**Methyl vanillate sulfate**

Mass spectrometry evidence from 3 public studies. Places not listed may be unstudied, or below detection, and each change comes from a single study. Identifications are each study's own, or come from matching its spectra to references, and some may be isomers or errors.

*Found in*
blood plasma (Homo sapiens): 1 study
blood serum (Mus musculus): 1 study
heart (Mus musculus): 1 study